**CELE_T05E12.3 – BTB domain-containing protein in Caenorhabditis elegans**

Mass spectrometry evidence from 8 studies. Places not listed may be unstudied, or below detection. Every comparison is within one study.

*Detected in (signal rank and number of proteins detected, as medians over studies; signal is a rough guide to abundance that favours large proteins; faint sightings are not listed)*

- adult worm	no. 680 of 1900 (1 study)
- whole organism	no. 2000 of 3800 (3 studies, 2000 to 2800)

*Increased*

- adult day 10 vs adult day 1 [single whole adult Caenorhabditis elegans worms]: 9.4× (n=10)
- adult day 10 vs adult day 5 [single whole adult Caenorhabditis elegans worms]: 5.6× (n=10)
- day 6 vs day 0, wild type [insoluble protein aggregates from Caenorhabditis elegans]: quantified only in wt D6 (n=3)
- day 5 vs day 1 of adulthood, wild type [whole adult C. elegans worms]: 10× (n=4)
- day 15 vs day 1 of adulthood, wild type [whole adult C. elegans worms]: 30× (n=4)
- adult day 12 vs adult day 2, both control RNAi [whole adult Caenorhabditis elegans worms fed E. coli HT115]: 19× (n=5)

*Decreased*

- daf-2(e1370) vs wild type, both at day 15 of adulthood [whole adult C. elegans worms]: 6.7× (n=4)
- ncl-1 RNAi vs control RNAi at adult day 12 [whole adult Caenorhabditis elegans worms fed E. coli HT115]: 1.6× (n=5)
- vhl-1(ok161) mutant vs wild type [young adult Caenorhabditis elegans worms]: quantified only in wild type (n=3)